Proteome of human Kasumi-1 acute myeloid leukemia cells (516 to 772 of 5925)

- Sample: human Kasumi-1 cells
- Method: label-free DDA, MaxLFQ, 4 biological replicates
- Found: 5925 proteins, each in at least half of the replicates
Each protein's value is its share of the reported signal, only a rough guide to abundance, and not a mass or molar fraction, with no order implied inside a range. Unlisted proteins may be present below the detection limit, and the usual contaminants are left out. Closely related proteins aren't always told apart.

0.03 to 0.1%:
gene	protein
ABCF1	ATP-binding cassette sub-family F member 1
ACAA2	3-ketoacyl-CoA thiolase, mitochondrial
ACTR2	Actin-related protein 2
AFG3L2	Mitochondrial inner membrane m-AAA protease component AFG3L2
AIFM1	Apoptosis-inducing factor 1, mitochondrial
AIMP2	Aminoacyl tRNA synthase complex-interacting multifunctional protein 2
AKR1A1	Aldo-keto reductase family 1 member A1
ANP32B	Acidic leucine-rich nuclear phosphoprotein 32 family member B
ANXA11	Annexin A11
ANXA7	Annexin A7
API5	Apoptosis inhibitor 5
ARHGEF2	Rho guanine nucleotide exchange factor 2
ARPC2	Actin-related protein 2/3 complex subunit 2
ATP6V1A	V-type proton ATPase catalytic subunit A
B4DLN1	Mitochondrial dicarboxylate carrier
BAZ1B	Tyrosine-protein kinase BAZ1B
BCAP31	B-cell receptor-associated protein 31
BTF3	Transcription factor BTF3
BZW1	eIF5-mimic protein 2
CALU	Calumenin
CAPRIN1	Caprin-1
CDK6	Cyclin-dependent kinase 6
CHCHD3	MICOS complex subunit MIC19
CKAP5	Cytoskeleton-associated protein 5
CLTA	Clathrin light chain A
CNPY2	Protein canopy homolog 2
COMT	Catechol O-methyltransferase
COPB2	Coatomer subunit beta'
COX5A	Cytochrome c oxidase subunit 5A, mitochondrial
CSDE1	Cold shock domain-containing protein E1
CTPS1	CTP synthase 1
CTSD	Cathepsin D
CYB5R3	NADH-cytochrome b5 reductase 3
CYC1	Cytochrome c1, heme protein, mitochondrial
CYRIB	CYFIP-related Rac1 interactor B
DCTN1	Dynactin subunit 1
DDB1	DNA damage-binding protein 1
DDX18	ATP-dependent RNA helicase DDX18
DDX46	Probable ATP-dependent RNA helicase DDX46
DDX6	Probable ATP-dependent RNA helicase DDX6
DHX30	ATP-dependent RNA helicase DHX30
DIAPH1	Protein diaphanous homolog 1
DLD	Dihydrolipoyl dehydrogenase, mitochondrial
DNM1L	Dynamin-1-like protein
DNM2	Dynamin-2
DNMT1	DNA (cytosine-5)-methyltransferase 1
ECH1	Delta(3,5)-Delta(2,4)-dienoyl-CoA isomerase, mitochondrial
EIF2S1	Eukaryotic translation initiation factor 2 subunit 1
EIF2S2	Eukaryotic translation initiation factor 2 subunit 2
EIF3D	Eukaryotic translation initiation factor 3 subunit D
EIF3G	Eukaryotic translation initiation factor 3 subunit G
EIF3M	Eukaryotic translation initiation factor 3 subunit M
ELANE	Neutrophil elastase
EPB41L2	Band 4.1-like protein 2
ERLIN2	Erlin-2
ERP44	Endoplasmic reticulum resident protein 44
ETFB	Electron transfer flavoprotein subunit beta
FKBP1A	Peptidyl-prolyl cis-trans isomerase FKBP1A
FKBP3	Peptidyl-prolyl cis-trans isomerase FKBP3
G6PD	Glucose-6-phosphate 1-dehydrogenase
GALK1	Galactokinase
GLO1	Lactoylglutathione lyase
GLRX3	Glutaredoxin-3
GMFG	Glia maturation factor gamma
GPX1	Glutathione peroxidase 1
GRB2	Growth factor receptor-bound protein 2
GTPBP4	GTP-binding protein 4
HCLS1	Hematopoietic lineage cell-specific protein
HDLBP	Vigilin
HEATR1	HEAT repeat-containing protein 1
HPRT1	Hypoxanthine-guanine phosphoribosyltransferase
HSD17B4	Peroxisomal multifunctional enzyme type 2
HSP90AB2P	Putative heat shock protein HSP 90-beta 2
IGF2BP2	Insulin-like growth factor 2 mRNA-binding protein 2
INPP5D	Phosphatidylinositol 3,4,5-trisphosphate 5-phosphatase 1
JPT1	Jupiter microtubule associated homolog 1
KPNA2	Importin subunit alpha-1
LBR	Delta(14)-sterol reductase LBR
LETM1	Mitochondrial proton/calcium exchanger protein
LMAN2	Vesicular integral-membrane protein VIP36
LMNB2	Lamin-B2
LRPAP1	Alpha-2-macroglobulin receptor-associated protein
METAP1	Methionine aminopeptidase 1
MSH6	DNA mismatch repair protein Msh6
MTA2	Metastasis-associated protein MTA2
MTCH2	Mitochondrial carrier homolog 2
MTPN	Myotrophin
NARS1	Asparagine--tRNA ligase, cytoplasmic
NOP2	28S rRNA (cytosine(4447)-C(5))-methyltransferase
NPM3	Nucleoplasmin-3
NSFL1C	NSFL1 cofactor p47
NSUN2	RNA cytosine C(5)-methyltransferase NSUN2
NUCB2	Nucleobindin-2
NUDT5	ADP-sugar pyrophosphatase
NUP210	Nuclear pore membrane glycoprotein 210
NUP93	Nuclear pore complex protein Nup93
OAT	Ornithine aminotransferase, mitochondrial
P4HA1	Prolyl 4-hydroxylase subunit alpha-1
PAFAH1B3	Platelet-activating factor acetylhydrolase IB subunit alpha1
PAK2	Serine/threonine-protein kinase PAK 2
PCK2	Phosphoenolpyruvate carboxykinase [GTP], mitochondrial
PDHA1	Pyruvate dehydrogenase E1 component subunit alpha, somatic form, mitochondrial
PDHB	Pyruvate dehydrogenase E1 component subunit beta, mitochondrial
PDLIM1	PDZ and LIM domain protein 1
PDS5A	Sister chromatid cohesion protein PDS5 homolog A
PFAS	Phosphoribosylformylglycinamidine synthase
PGM1	Phosphoglucomutase-1
PLEC	Plectin
PNN	Pinin
PNP	Purine nucleoside phosphorylase
PPM1G	Protein phosphatase 1G
PREP	Prolyl endopeptidase
PRMT1	Protein arginine N-methyltransferase 1
PSMA1	Proteasome subunit alpha type-1
PSMA6	Proteasome subunit alpha type-6
PSMA7	Proteasome subunit alpha type-7
PSMC3	26S proteasome regulatory subunit 6A
PSMC4	26S proteasome regulatory subunit 6B
PSMC6	26S proteasome regulatory subunit 10B
PSMD1	26S proteasome non-ATPase regulatory subunit 1
PSMD6	26S proteasome non-ATPase regulatory subunit 6
RAB10	Ras-related protein Rab-10
RAB14	Ras-related protein Rab-14
RAB1A	Ras-related protein Rab-1A
RAP1B/RAP1BL	Ras-related protein Rap-1b
RBM14	RNA-binding protein 14
RCC1	Regulator of chromosome condensation
RNF213	E3 ubiquitin-protein ligase RNF213
RPL22	Large ribosomal subunit protein eL22
RPL28	Large ribosomal subunit protein eL28
RPL30	Large ribosomal subunit protein eL30
RPL31	Large ribosomal subunit protein eL31
RPL34	Large ribosomal subunit protein eL34
RPL36	Large ribosomal subunit protein eL36
RPLP1	Large ribosomal subunit protein P1
RPS26/RPS26P11	Small ribosomal subunit protein eS26
RRBP1	Ribosome-binding protein 1
RSL1D1	Ribosomal L1 domain-containing protein 1
RTCB	RNA-splicing ligase RtcB homolog
SAFB2	Scaffold attachment factor B2
SCP2	Sterol carrier protein 2
SEC31A	Protein transport protein Sec31A
SEPTIN7	Septin-7
SERPINH1	Serpin H1
SF3A3	Splicing factor 3A subunit 3
SH3BGRL	Adapter SH3BGRL
SLC25A1	Tricarboxylate transport protein, mitochondrial
SLC25A5	ADP/ATP translocase 2
SLIRP	SRA stem-loop-interacting RNA-binding protein, mitochondrial
SMARCC1	SWI/SNF complex subunit SMARCC1
SMARCC2	SWI/SNF complex subunit SMARCC2
SMC2	Structural maintenance of chromosomes protein 2
SMC4	Structural maintenance of chromosomes protein 4
SMCHD1	Structural maintenance of chromosomes flexible hinge domain-containing protein 1
SNRNP70	U1 small nuclear ribonucleoprotein 70 kDa
SNRPD2	Small nuclear ribonucleoprotein Sm D2
SNRPG/SNRPGP15	Small nuclear ribonucleoprotein G
SOD2	Superoxide dismutase [Mn], mitochondrial
SRM	Spermidine synthase
SRP68	Signal recognition particle subunit SRP68
SRP72	Signal recognition particle subunit SRP72
SRP9	Signal recognition particle 9 kDa protein
SRRM2	Serine/arginine repetitive matrix protein 2
SRSF2	Serine/arginine-rich splicing factor 2
SSBP1	Single-stranded DNA-binding protein, mitochondrial
SSRP1	FACT complex subunit SSRP1
STOML2	Stomatin-like protein 2, mitochondrial
STT3B	Dolichyl-diphosphooligosaccharide--protein glycosyltransferase subunit STT3B
TAF15	TATA-binding protein-associated factor 2N
TBCA	Tubulin-specific chaperone A
TOP2A	DNA topoisomerase 2-alpha
TPP2	Tripeptidyl-peptidase 2
TSN	Translin
TUBB6	Tubulin beta-6 chain
U2AF1	Splicing factor U2AF 35 kDa subunit
U2SURP	U2 snRNP-associated SURP motif-containing protein
UBA2	SUMO-activating enzyme subunit 2
UBA6	Ubiquitin-like modifier-activating enzyme 6
UBE2L3	Ubiquitin-conjugating enzyme E2 L3
UNC13D	Protein unc-13 homolog D
USP14	Ubiquitin carboxyl-terminal hydrolase 14
USP5	Ubiquitin carboxyl-terminal hydrolase 5
VRK1	Serine/threonine-protein kinase VRK1
WDR11	WD repeat-containing protein 11
XPNPEP1	Xaa-Pro aminopeptidase 1
XPO5	Exportin-5
XRN2	5'-3' exoribonuclease 2

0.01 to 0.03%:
gene	name
AGPS	Alkyldihydroxyacetonephosphate synthase, peroxisomal
ANXA5	Annexin A5
AP1B1	AP-1 complex subunit beta-1
BUB3	Mitotic checkpoint protein BUB3
CAPZA2	F-actin-capping protein subunit alpha-2
CCAR1	Cell division cycle and apoptosis regulator protein 1
CHORDC1	Cysteine and histidine-rich domain-containing protein 1
CNDP2	Cytosolic non-specific dipeptidase
CNOT1	CCR4-NOT transcription complex subunit 1
CSTB	Cystatin-B
DECR1	2,4-dienoyl-CoA reductase [(3E)-enoyl-CoA-producing], mitochondrial
DNAJC8	DnaJ homolog subfamily C member 8
ECPAS	Proteasome adapter and scaffold protein ECM29
EIF3H	Eukaryotic translation initiation factor 3 subunit H
EIF4G2	Eukaryotic translation initiation factor 4 gamma 2
EIF5	Eukaryotic translation initiation factor 5
EIF6	Eukaryotic translation initiation factor 6
FARSB	Phenylalanine--tRNA ligase beta subunit
FAU	Ubiquitin-like FUBI-ribosomal protein eS30 fusion protein
FTSJ3	pre-rRNA 2'-O-ribose RNA methyltransferase FTSJ3
G3BP2	Ras GTPase-activating protein-binding protein 2
H3-3A	Histone H3.3
HK1	Hexokinase-1
HNRNPUL1	Heterogeneous nuclear ribonucleoprotein U-like protein 1
HSD17B11	Estradiol 17-beta-dehydrogenase 11
HSD17B12	Very-long-chain 3-oxoacyl-CoA reductase
IARS2	Isoleucine--tRNA ligase, mitochondrial
IDH3A	Isocitrate dehydrogenase [NAD] subunit alpha, mitochondrial
IDI1	Isopentenyl-diphosphate Delta-isomerase 1
IFI16	Gamma-interferon-inducible protein 16
LARP1	La-related protein 1
LYAR	Cell growth-regulating nucleolar protein
MDN1	Midasin
ME2	NAD-dependent malic enzyme, mitochondrial
MTREX	Exosome RNA helicase MTR4
NACA	Nascent polypeptide-associated complex subunit alpha, muscle-specific form
NCAPD2	Condensin complex subunit 1
NME1	Nucleoside diphosphate kinase A
NOMO2/NOMO3	BOS complex subunit NOMO2
NSF	Vesicle-fusing ATPase
NUDT21	Cleavage and polyadenylation specificity factor subunit 5
NUP205	Nuclear pore complex protein Nup205
POLR2B	DNA-directed RNA polymerase II subunit RPB2
PPAT	Amidophosphoribosyltransferase
PRPF6	Pre-mRNA-processing factor 6
PSMA3	Proteasome subunit alpha type-3
PSMC1	26S proteasome regulatory subunit 4
PSME2	Proteasome activator complex subunit 2
PUF60	Poly(U)-binding-splicing factor PUF60
RAD23B	UV excision repair protein RAD23 homolog B
RPL29	Large ribosomal subunit protein eL29
RPS24	Small ribosomal subunit protein eS24
SEPTIN9	Septin-9
SNRPA	U1 small nuclear ribonucleoprotein A
SRI	Sorcin
SRP14	Signal recognition particle 14 kDa protein
SSR4	Translocon-associated protein subunit delta
STT3A	Dolichyl-diphosphooligosaccharide--protein glycosyltransferase subunit STT3A
SUB1	Activated RNA polymerase II transcriptional coactivator p15
SUCLG1	Succinate--CoA ligase [ADP/GDP-forming] subunit alpha, mitochondrial
TBRG4	FAST kinase domain-containing protein 4
TCERG1	Transcription elongation regulator 1
TFAM	Transcription factor A, mitochondrial
TPM4	Tropomyosin alpha-4 chain
TRIM25	E3 ubiquitin/ISG15 ligase TRIM25
TUBB8/TUBB8B	Tubulin beta-8 chain
TXNL1	Thioredoxin-like protein 1
VAPA	Vesicle-associated membrane protein-associated protein A
WARS1	Tryptophan--tRNA ligase, cytoplasmic
ZC3HAV1	Zinc finger CCCH-type antiviral protein 1